## Phosphosite changes in human MIA PaCa-2 pancreatic cancer cells after 24 h of MRTX1257 [1-238 of 2384]

MIA PaCa-2 is a human pancreatic ductal adenocarcinoma line with a KRAS G12C mutation. MRTX1257 covalently targets the mutant cysteine, holds KRAS in its inactive form and thereby dampens RAF-MEK-ERK signalling. Cells received 20 nM MRTX1257 or DMSO for 24 hours, then phosphopeptides from whole-cell digests were enriched and quantified with isobaric tags.

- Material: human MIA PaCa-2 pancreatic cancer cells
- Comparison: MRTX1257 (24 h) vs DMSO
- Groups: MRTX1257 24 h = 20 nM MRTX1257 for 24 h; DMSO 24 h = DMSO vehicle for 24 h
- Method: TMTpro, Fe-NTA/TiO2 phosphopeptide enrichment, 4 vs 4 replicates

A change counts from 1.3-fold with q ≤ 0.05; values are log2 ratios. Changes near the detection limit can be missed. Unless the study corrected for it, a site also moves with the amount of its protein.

Of 9741 phosphorylation sites compared, 924 were higher and 1460 lower in “MRTX1257 24 h” than in “DMSO 24 h”.

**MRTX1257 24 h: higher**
- ZC3H18 S591 Zinc finger CCCH domain-containing protein 18 [Q86VM9] [+2.5, 4/4 agree]
- NUCKS1 S54 Nuclear ubiquitous casein and cyclin-dependent kinase substrate 1 [Q9H1E3] [+2.4, 4/4 agree]
- ZNF638 S490 Zinc finger protein 638 [Q14966] [+2.3, 4/4 agree]
- CTR9 S1102 RNA polymerase-associated protein CTR9 homolog [Q6PD62] [+2.3, 4/4 agree]
- NKTR S1313 NK-tumor recognition protein [P30414] [+2.2, 4/4 agree]
- SRSF4 S422 Serine/arginine-rich splicing factor 4 [Q08170] [+2.2, 4/4 agree]
- DBI S2 Acyl-CoA-binding protein [P07108] [+2.2, 4/4 agree]
- ACIN1 S595 Apoptotic chromatin condensation inducer in the nucleus [Q9UKV3] [+2.2, 4/4 agree]
- SF3A3 S295 Splicing factor 3A subunit 3 [Q12874] [+2.2, 4/4 agree]
- MTDH S415 Protein LYRIC [Q86UE4] [+2.1, 4/4 agree]
- NCL S580 Nucleolin [P19338] [+2.1, 4/4 agree]
- TFAP2D T230 Transcription factor AP-2-delta [Q7Z6R9] [+2.0, 4/4 agree]
- STMN1 S139 Stathmin [P16949] [+2.0, 4/4 agree]
- PRKDC S2624 DNA-dependent protein kinase catalytic subunit [P78527] [+2.0, 4/4 agree]
- H2AX Y143 Histone H2AX [P16104] [+2.0, 4/4 agree]
- EIF5B S190 Eukaryotic translation initiation factor 5B [O60841] [+1.9, 4/4 agree]
- SRRM2 S1581 Serine/arginine repetitive matrix protein 2 [Q9UQ35] [+1.9, 4/4 agree]
- SRRM2 S1582 Serine/arginine repetitive matrix protein 2 [Q9UQ35] [+1.9, 4/4 agree]
- U2AF1 S59 Splicing factor U2AF 35 kDa subunit [Q01081] [+1.9, 4/4 agree]
- CBX1 S172 Chromobox protein homolog 1 [P83916] [+1.9, 4/4 agree]
- SRSF6 S192 Serine/arginine-rich splicing factor 6 [Q13247] [+1.9, 4/4 agree]
- DDX39A S183 ATP-dependent RNA helicase DDX39A [O00148] [+1.9, 4/4 agree]
- ZC3HC1 S329 Zinc finger C3HC-type protein 1 [Q86WB0] [+1.9, 4/4 agree]
- PEX3 S201 Peroxisomal biogenesis factor 3 [P56589] [+1.8, 4/4 agree]
- NCL T583 Nucleolin [P19338] [+1.8, 4/4 agree]
- PPP4R2 S146 Serine/threonine-protein phosphatase 4 regulatory subunit 2 [Q9NY27] [+1.8, 4/4 agree]
- CBX3 S176 Chromobox protein homolog 3 [Q13185] [+1.8, 4/4 agree]
- SRRM2 S933 Serine/arginine repetitive matrix protein 2 [Q9UQ35] [+1.8, 4/4 agree]
- VIM S226 Vimentin [P08670] [+1.8, 4/4 agree]
- NASP S299 Nuclear autoantigenic sperm protein [P49321] [+1.8, 4/4 agree]
- TAGLN2 S163 Transgelin-2 [P37802] [+1.8, 4/4 agree]
- PPIL1 S149 Peptidyl-prolyl cis-trans isomerase-like 1 [Q9Y3C6] [+1.7, 4/4 agree]
- THRAP3 S211 Thyroid hormone receptor-associated protein 3 [Q9Y2W1] [+1.7, 4/4 agree]
- MKI67 S1098 Proliferation marker protein Ki-67 [P46013] [+1.7, 4/4 agree]
- MDH1 S333 Malate dehydrogenase, cytoplasmic [P40925] [+1.7, 4/4 agree]
- TCOF1 S277 Treacle protein [Q13428] [+1.7, 4/4 agree]
- HNRNPA0 S280 Heterogeneous nuclear ribonucleoprotein A0 [Q13151] [+1.7, 4/4 agree]
- WBP4 S229 WW domain-binding protein 4 [O75554] [+1.7, 4/4 agree]
- HMGA1 S9 High mobility group protein HMG-I/HMG-Y [P17096] [+1.7, 4/4 agree]
- SSRP1 T4 FACT complex subunit SSRP1 [Q08945] [+1.7, 4/4 agree]
- METTL16 S419 RNA N(6)-adenosine-methyltransferase METTL16 [Q86W50] [+1.7, 4/4 agree]
- PDHA1 S232 Pyruvate dehydrogenase E1 component subunit alpha, somatic form, mitochondrial [P08559] [+1.7, 4/4 agree]
- HNRNPM S481 Heterogeneous nuclear ribonucleoprotein M [P52272] [+1.7, 4/4 agree]
- LMNB1 S200 Lamin-B1 [P20700] [+1.6, 4/4 agree]
- BCLAF1 T190 Bcl-2-associated transcription factor 1 [Q9NYF8] [+1.6, 4/4 agree]
- CTR9 S1043 RNA polymerase-associated protein CTR9 homolog [Q6PD62] [+1.6, 4/4 agree]
- PARP1 S257 Poly [ADP-ribose] polymerase 1 [P09874] [+1.6, 4/4 agree]
- ACIN1 S328 Apoptotic chromatin condensation inducer in the nucleus [Q9UKV3] [+1.6, 4/4 agree]
- ENSA S2 Alpha-endosulfine [O43768] [+1.6, 4/4 agree]
- DFFA S257 DNA fragmentation factor subunit alpha [O00273] [+1.6, 4/4 agree]
- HEXIM1 S69 Protein HEXIM1 [O94992] [+1.6, 4/4 agree]
- EZR S413 Ezrin [P15311] [+1.6, 4/4 agree]
- ZC3H13 S1017 Zinc finger CCCH domain-containing protein 13 [Q5T200] [+1.6, 4/4 agree]
- CDKN1B S10 Cyclin-dependent kinase inhibitor 1B [P46527] [+1.6, 4/4 agree]
- SDAD1 S459 Protein SDA1 homolog [Q9NVU7] [+1.6, 4/4 agree]
- SRRM2 S265 Serine/arginine repetitive matrix protein 2 [Q9UQ35] [+1.6, 4/4 agree]
- PRKDC S511 DNA-dependent protein kinase catalytic subunit [P78527] [+1.6, 4/4 agree]
- SRRM2 S297 Serine/arginine repetitive matrix protein 2 [Q9UQ35] [+1.6, 4/4 agree]
- SRRM2 T848 Serine/arginine repetitive matrix protein 2 [Q9UQ35] [+1.6, 4/4 agree]
- AKAP17A S640 A-kinase anchor protein 17A [Q02040] [+1.6, 4/4 agree]
- CAST S87 Calpastatin [P20810] [+1.6, 4/4 agree]
- BCLAF1 S148 Bcl-2-associated transcription factor 1 [Q9NYF8] [+1.5, 4/4 agree]
- PRKAR2A S78 cAMP-dependent protein kinase type II-alpha regulatory subunit [P13861] [+1.5, 4/4 agree]
- GPATCH8 S1065 G patch domain-containing protein 8 [Q9UKJ3] [+1.5, 4/4 agree]
- HMGN3 S93 High mobility group nucleosome-binding domain-containing protein 3 [Q15651] [+1.5, 4/4 agree]
- H2AX S140 Histone H2AX [P16104] [+1.5, 4/4 agree]
- GRSF1 S335 G-rich sequence factor 1 [Q12849] [+1.5, 4/4 agree]
- IWS1 S720 Protein IWS1 homolog [Q96ST2] [+1.5, 4/4 agree]
- NUCKS1 S144 Nuclear ubiquitous casein and cyclin-dependent kinase substrate 1 [Q9H1E3] [+1.5, 4/4 agree]
- RPS6 S236 Small ribosomal subunit protein eS6 [P62753] [+1.5, 4/4 agree]
- SUB1 S17 Activated RNA polymerase II transcriptional coactivator p15 [P53999] [+1.5, 4/4 agree]
- ATRX T870 Transcriptional regulator ATRX [P46100] [+1.5, 4/4 agree]
- RBM15B S10 Putative RNA-binding protein 15B [Q8NDT2] [+1.5, 4/4 agree]
- LMNA S636 Prelamin-A/C [P02545] [+1.5, 4/4 agree]
- U2AF1 S61 Splicing factor U2AF 35 kDa subunit [Q01081] [+1.5, 4/4 agree]
- SRRM2 S1497 Serine/arginine repetitive matrix protein 2 [Q9UQ35] [+1.5, 4/4 agree]
- TPD52L2 S166 Tumor protein D54 [O43399] [+1.5, 4/4 agree]
- SRRM2 S931 Serine/arginine repetitive matrix protein 2 [Q9UQ35] [+1.5, 4/4 agree]
- LEO1 S608 RNA polymerase-associated protein LEO1 [Q8WVC0] [+1.5, 4/4 agree]
- UBAP2L S859 Ubiquitin-associated protein 2-like [Q14157] [+1.5, 4/4 agree]
- HSPB1 S199 Heat shock protein beta-1 [P04792] [+1.5, 4/4 agree]
- EIF5B S186 Eukaryotic translation initiation factor 5B [O60841] [+1.5, 4/4 agree]
- AMPD2 S136 AMP deaminase 2 [Q01433] [+1.5, 4/4 agree]
- HNRNPU S59 Heterogeneous nuclear ribonucleoprotein U [Q00839] [+1.5, 4/4 agree]
- DSTYK T929 Dual serine/threonine and tyrosine protein kinase [Q6XUX3] [+1.4, 4/4 agree]
- PSIP1 S275 PC4 and SFRS1-interacting protein [O75475] [+1.4, 4/4 agree]
- HNRNPA0 S84 Heterogeneous nuclear ribonucleoprotein A0 [Q13151] [+1.4, 4/4 agree]
- THRAP3 S408 Thyroid hormone receptor-associated protein 3 [Q9Y2W1] [+1.4, 4/4 agree]
- YWHAE S210 14-3-3 protein epsilon [P62258] [+1.4, 4/4 agree]
- PSMD1 S296 26S proteasome non-ATPase regulatory subunit 1 [Q99460] [+1.4, 4/4 agree]
- RBM14 S215 RNA-binding protein 14 [Q96PK6] [+1.4, 4/4 agree]
- TRAP1 S568 Heat shock protein 75 kDa, mitochondrial [Q12931] [+1.4, 4/4 agree]
- RPL37 T17 Large ribosomal subunit protein eL37 [P61927] [+1.4, 4/4 agree]
- SRRM2 S1675 Serine/arginine repetitive matrix protein 2 [Q9UQ35] [+1.4, 4/4 agree]
- YWHAZ S207 14-3-3 protein zeta/delta [P63104] [+1.4, 4/4 agree]
- KAT7 S53 Histone acetyltransferase KAT7 [O95251] [+1.4, 4/4 agree]
- FKBP4 S451 Peptidyl-prolyl cis-trans isomerase FKBP4 [Q02790] [+1.4, 4/4 agree]
- THRAP3 S377 Thyroid hormone receptor-associated protein 3 [Q9Y2W1] [+1.4, 4/4 agree]
- RNPS1 S27 RNA-binding protein with serine-rich domain 1 [Q15287] [+1.4, 4/4 agree]
- AHNAK2 S2666 Protein AHNAK2 [Q8IVF2] [+1.3, 4/4 agree]
- HMGA1 S44 High mobility group protein HMG-I/HMG-Y [P17096] [+1.3, 4/4 agree]
- ILF3 S477 Interleukin enhancer-binding factor 3 [Q12906] [+1.3, 4/4 agree]
- ATE1 S169 Arginyl-tRNA--protein transferase 1 [O95260] [+1.3, 4/4 agree]
- SRRM2 S182 Serine/arginine repetitive matrix protein 2 [Q9UQ35] [+1.3, 4/4 agree]
- ZRANB2 S280 Zinc finger Ran-binding domain-containing protein 2 [O95218] [+1.3, 4/4 agree]
- BAZ1B S167 Tyrosine-protein kinase BAZ1B [Q9UIG0] [+1.3, 4/4 agree]
- IMUP S62 Immortalization up-regulated protein [Q9GZP8] [+1.3, 4/4 agree]
- SRRM1 S707 Serine/arginine repetitive matrix protein 1 [Q8IYB3] [+1.3, 4/4 agree]
- FAM83H S670 Protein FAM83H [Q6ZRV2] [+1.3, 4/4 agree]
- TCEAL3 S65 Transcription elongation factor A protein-like 3 [Q969E4] [+1.3, 4/4 agree]
- ACIN1 S377 Apoptotic chromatin condensation inducer in the nucleus [Q9UKV3] [+1.3, 4/4 agree]
- MATR3 S615 Matrin-3 [P43243] [+1.3, 4/4 agree]
- CDK12 S325 Cyclin-dependent kinase 12 [Q9NYV4] [+1.3, 4/4 agree]
- CTR9 S1020 RNA polymerase-associated protein CTR9 homolog [Q6PD62] [+1.3, 4/4 agree]
- METTL3 S243 N(6)-adenosine-methyltransferase catalytic subunit METTL3 [Q86U44] [+1.3, 4/4 agree]
- SRP72 S541 Signal recognition particle subunit SRP72 [O76094] [+1.3, 4/4 agree]
- NAA38 S29 N-alpha-acetyltransferase 38, NatC auxiliary subunit [Q9BRA0] [+1.3, 4/4 agree]
- EIF5B S595 Eukaryotic translation initiation factor 5B [O60841] [+1.3, 4/4 agree]
- ZC3H13 S1292 Zinc finger CCCH domain-containing protein 13 [Q5T200] [+1.3, 4/4 agree]

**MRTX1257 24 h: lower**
- CDC6 S54 Cell division control protein 6 homolog [Q99741] [-2.3, 4/4 agree]
- RFC1 T506 Replication factor C subunit 1 [P35251] [-2.2, 4/4 agree]
- RB1 S795 Retinoblastoma-associated protein [P06400] [-2.1, 4/4 agree]
- RSL1D1 S427 Ribosomal L1 domain-containing protein 1 [O76021] [-1.9, 4/4 agree]
- RRM2 S20 Ribonucleoside-diphosphate reductase subunit M2 [P31350] [-1.9, 4/4 agree]
- RSL1D1 T401 Ribosomal L1 domain-containing protein 1 [O76021] [-1.9, 4/4 agree]
- PPP1R14B T143 Protein phosphatase 1 regulatory subunit 14B [Q96C90] [-1.8, 4/4 agree]
- DDX21 S71 Nucleolar RNA helicase 2 [Q9NR30] [-1.8, 4/4 agree]
- BAZ1B S349 Tyrosine-protein kinase BAZ1B [Q9UIG0] [-1.8, 4/4 agree]
- TFDP1 S23 Transcription factor Dp-1 [Q14186] [-1.8, 4/4 agree]
- EXO1 T475 Exonuclease 1 [Q9UQ84] [-1.8, 4/4 agree]
- H1-3 T147 Histone H1.3 [P16402] [-1.8, 4/4 agree]
- LIG3 S210 DNA ligase 3 [P49916] [-1.8, 4/4 agree]
- H1-2 T146 Histone H1.2 [P16403] [-1.8, 4/4 agree]
- USP1 S327 Ubiquitin carboxyl-terminal hydrolase 1 [O94782] [-1.7, 4/4 agree]
- NONO T15 Non-POU domain-containing octamer-binding protein [Q15233] [-1.7, 4/4 agree]
- RRP36 S73 Ribosomal RNA processing protein 36 homolog [Q96EU6] [-1.7, 4/4 agree]
- CEP170 T760 Centrosomal protein of 170 kDa [Q5SW79] [-1.7, 4/4 agree]
- TERF1 T371 Telomeric repeat-binding factor 1 [P54274] [-1.7, 4/4 agree]
- CLSPN S1289 Claspin [Q9HAW4] [-1.7, 4/4 agree]
- CLSPN S83 Claspin [Q9HAW4] [-1.7, 4/4 agree]
- RIF1 S2172 Telomere-associated protein RIF1 [Q5UIP0] [-1.7, 4/4 agree]
- DDX54 T814 ATP-dependent RNA helicase DDX54 [Q8TDD1] [-1.7, 4/4 agree]
- RNMT T77 mRNA cap guanine-N(7) methyltransferase [O43148] [-1.6, 4/4 agree]
- H1-4 T18 Histone H1.4 [P10412] [-1.6, 4/4 agree]
- NOLC1 S643 Nucleolar and coiled-body phosphoprotein 1 [Q14978] [-1.6, 4/4 agree]
- ARHGAP11A T323 Rho GTPase-activating protein 11A [Q6P4F7] [-1.6, 4/4 agree]
- CHAF1B T503 Chromatin assembly factor 1 subunit B [Q13112] [-1.6, 4/4 agree]
- ORC2 T226 Origin recognition complex subunit 2 [Q13416] [-1.6, 4/4 agree]
- HMGA1 T53 High mobility group protein HMG-I/HMG-Y [P17096] [-1.6, 4/4 agree]
- NCL S67 Nucleolin [P19338] [-1.6, 4/4 agree]
- GTF3C1 T514 General transcription factor 3C polypeptide 1 [Q12789] [-1.6, 4/4 agree]
- CASP8AP2 T1340 CASP8-associated protein 2 [Q9UKL3] [-1.6, 4/4 agree]
- NOP2 S732 28S rRNA (cytosine(4447)-C(5))-methyltransferase [P46087] [-1.6, 4/4 agree]
- TPX2 S293 Targeting protein for Xklp2 [Q9ULW0] [-1.6, 4/4 agree]
- MCM4 T110 DNA replication licensing factor MCM4 [P33991] [-1.6, 4/4 agree]
- CASP8AP2 S567 CASP8-associated protein 2 [Q9UKL3] [-1.6, 4/4 agree]
- NUCKS1 S181 Nuclear ubiquitous casein and cyclin-dependent kinase substrate 1 [Q9H1E3] [-1.5, 4/4 agree]
- CDC20 T106 Cell division cycle protein 20 homolog [Q12834] [-1.5, 4/4 agree]
- TJP1 T354 Tight junction protein 1 [Q07157] [-1.5, 4/4 agree]
- FOSL1 S101 Fos-related antigen 1 [P15407] [-1.5, 4/4 agree]
- NCL T76 Nucleolin [P19338] [-1.5, 4/4 agree]
- MCM4 S120 DNA replication licensing factor MCM4 [P33991] [-1.5, 4/4 agree]
- RB1 T356 Retinoblastoma-associated protein [P06400] [-1.5, 4/4 agree]
- RIF1 S2348 Telomere-associated protein RIF1 [Q5UIP0] [-1.5, 4/4 agree]
- TTF1 S64 Transcription termination factor 1 [Q15361] [-1.5, 4/4 agree]
- DTL S478 Denticleless protein homolog [Q9NZJ0] [-1.5, 4/4 agree]
- DTL S679 Denticleless protein homolog [Q9NZJ0] [-1.5, 4/4 agree]
- SPDL1 S555 Protein Spindly [Q96EA4] [-1.5, 4/4 agree]
- NSD2 T544 Histone-lysine N-methyltransferase NSD2 [O96028] [-1.5, 4/4 agree]
- ZNF280C T185 Zinc finger protein 280C [Q8ND82] [-1.5, 4/4 agree]
- LRRFIP1 S565 Leucine-rich repeat flightless-interacting protein 1 [Q32MZ4] [-1.5, 4/4 agree]
- STAU1 T372 Double-stranded RNA-binding protein Staufen homolog 1 [O95793] [-1.5, 4/4 agree]
- RSL1D1 T464 Ribosomal L1 domain-containing protein 1 [O76021] [-1.5, 4/4 agree]
- STK17A S13 Serine/threonine-protein kinase 17A [Q9UEE5] [-1.5, 4/4 agree]
- RBL2 S1080 Retinoblastoma-like protein 2 [Q08999] [-1.5, 4/4 agree]
- MASTL S453 Serine/threonine-protein kinase greatwall [Q96GX5] [-1.5, 4/4 agree]
- NSD2 S421 Histone-lysine N-methyltransferase NSD2 [O96028] [-1.5, 4/4 agree]
- RBL1 S650 Retinoblastoma-like protein 1 [P28749] [-1.5, 4/4 agree]
- HMGA1 T78 High mobility group protein HMG-I/HMG-Y [P17096] [-1.4, 4/4 agree]
- TCOF1 T983 Treacle protein [Q13428] [-1.4, 4/4 agree]
- INO80B S63 INO80 complex subunit B [Q9C086] [-1.4, 4/4 agree]
- ZC3H11A T321 Zinc finger CCCH domain-containing protein 11A [O75152] [-1.4, 4/4 agree]
- GLYR1 S167 Cytokine-like nuclear factor N-PAC [Q49A26] [-1.4, 4/4 agree]
- PSRC1 S150 Proline/serine-rich coiled-coil protein 1 [Q6PGN9] [-1.4, 4/4 agree]
- RSL1D1 T465 Ribosomal L1 domain-containing protein 1 [O76021] [-1.4, 4/4 agree]
- NCL T99 Nucleolin [P19338] [-1.4, 4/4 agree]
- TCF20 S1335 Transcription factor 20 [Q9UGU0] [-1.4, 4/4 agree]
- MYBL2 T538 Myb-related protein B [P10244] [-1.4, 4/4 agree]
- MTA1 S576 Metastasis-associated protein MTA1 [Q13330] [-1.4, 4/4 agree]
- BRCA2 S93 Breast cancer type 2 susceptibility protein [P51587] [-1.4, 4/4 agree]
- UNG S23 Uracil-DNA glycosylase [P13051] [-1.4, 4/4 agree]
- KIF20B S1740 Kinesin-like protein KIF20B [Q96Q89] [-1.4, 4/4 agree]
- ANLN S323 Anillin [Q9NQW6] [-1.4, 4/4 agree]
- UCKL1 S56 Uridine-cytidine kinase-like 1 [Q9NWZ5] [-1.4, 4/4 agree]
- SLC20A1 S335 Sodium-dependent phosphate transporter 1 [Q8WUM9] [-1.4, 4/4 agree]
- RAI1 S1550 Retinoic acid-induced protein 1 [Q7Z5J4] [-1.4, 4/4 agree]
- RANBP2 S2606 E3 SUMO-protein ligase RanBP2 [P49792] [-1.4, 4/4 agree]
- LRRFIP1 S564 Leucine-rich repeat flightless-interacting protein 1 [Q32MZ4] [-1.4, 4/4 agree]
- RSL1D1 T454 Ribosomal L1 domain-containing protein 1 [O76021] [-1.4, 4/4 agree]
- RB1 T821 Retinoblastoma-associated protein [P06400] [-1.4, 4/4 agree]
- NCL T121 Nucleolin [P19338] [-1.4, 4/4 agree]
- CENPC S773 Centromere protein C [Q03188] [-1.4, 4/4 agree]
- PARP2 S33 Poly [ADP-ribose] polymerase 2 [Q9UGN5] [-1.4, 4/4 agree]
- ZYX S281 Zyxin [Q15942] [-1.4, 4/4 agree]
- EIF4G1 T647 Eukaryotic translation initiation factor 4 gamma 1 [Q04637] [-1.4, 4/4 agree]
- TMEM245 T36 Transmembrane protein 245 [Q9H330] [-1.4, 4/4 agree]
- USP34 T3350 Ubiquitin carboxyl-terminal hydrolase 34 [Q70CQ2] [-1.4, 4/4 agree]
- KAT7 T88 Histone acetyltransferase KAT7 [O95251] [-1.4, 4/4 agree]
- NIFK T223 MKI67 FHA domain-interacting nucleolar phosphoprotein [Q9BYG3] [-1.4, 4/4 agree]
- KIAA0753 S287 Protein moonraker [Q2KHM9] [-1.3, 4/4 agree]
- EIF4G1 S1231 Eukaryotic translation initiation factor 4 gamma 1 [Q04637] [-1.3, 4/4 agree]
- ZNF217 T568 Zinc finger protein 217 [O75362] [-1.3, 4/4 agree]
- KIF18B S682 Kinesin-like protein KIF18B [Q86Y91] [-1.3, 4/4 agree]
- PHF20 S488 PHD finger protein 20 [Q9BVI0] [-1.3, 4/4 agree]
- MORC2 S725 ATPase MORC2 [Q9Y6X9] [-1.3, 4/4 agree]
- AKAP1 S445 A-kinase anchor protein 1, mitochondrial [Q92667] [-1.3, 4/4 agree]
- AHCTF1 S1283 Protein ELYS [Q8WYP5] [-1.3, 4/4 agree]
- ANLN S182 Anillin [Q9NQW6] [-1.3, 4/4 agree]
- NOLC1 S397 Nucleolar and coiled-body phosphoprotein 1 [Q14978] [-1.3, 4/4 agree]
- ZZZ3 S82 ZZ-type zinc finger-containing protein 3 [Q8IYH5] [-1.3, 4/4 agree]
- ZNF217 S570 Zinc finger protein 217 [O75362] [-1.3, 4/4 agree]
- MTA1 T564 Metastasis-associated protein MTA1 [Q13330] [-1.3, 4/4 agree]
- SLCO4A1 S50 Solute carrier organic anion transporter family member 4A1 [Q96BD0] [-1.3, 4/4 agree]
- SAMHD1 T592 Deoxynucleoside triphosphate triphosphohydrolase SAMHD1 [Q9Y3Z3] [-1.3, 4/4 agree]
- RPP38 T234 Ribonuclease P protein subunit p38 [P78345] [-1.3, 4/4 agree]
- ING5 T152 Inhibitor of growth protein 5 [Q8WYH8] [-1.3, 4/4 agree]
- MIS18BP1 S110 Mis18-binding protein 1 [Q6P0N0] [-1.3, 4/4 agree]
- KRTCAP2 T124 Dolichyl-diphosphooligosaccharide--protein glycosyltransferase subunit KCP2 [Q8N6L1] [-1.3, 4/4 agree]
- PDS5A T1208 Sister chromatid cohesion protein PDS5 homolog A [Q29RF7] [-1.3, 4/4 agree]
- DDX3Y S592 ATP-dependent RNA helicase DDX3Y [O15523] [-1.3, 4/4 agree]
- EHBP1 S759 EH domain-binding protein 1 [Q8NDI1] [-1.3, 4/4 agree]
- RPP38 S235 Ribonuclease P protein subunit p38 [P78345] [-1.3, 4/4 agree]
- CCDC71 S208 Coiled-coil domain-containing protein 71 [Q8IV32] [-1.3, 4/4 agree]
- SOS1 S1167 Son of sevenless homolog 1 [Q07889] [-1.3, 4/4 agree]
- UHRF1 S91 E3 ubiquitin-protein ligase UHRF1 [Q96T88] [-1.3, 4/4 agree]
- TUT7 T1414 Terminal uridylyltransferase 7 [Q5VYS8] [-1.3, 4/4 agree]
- DNTTIP2 T61 Deoxynucleotidyltransferase terminal-interacting protein 2 [Q5QJE6] [-1.3, 4/4 agree]
- RACGAP1 T580 Rac GTPase-activating protein 1 [Q9H0H5] [-1.3, 4/4 agree]

Falling sites concentrate on DNA replication and cell-cycle proteins, including CDC6, RB1 S795, RRM2, TFDP1, ORC2, CHAF1B and linker histone H1 variants, consistent with fewer cells progressing through S phase. Rising sites are dominated by splicing regulators such as SRSF4, SRSF6, SRRM2, U2AF1 and SF3A3. Changes were not normalised to protein levels.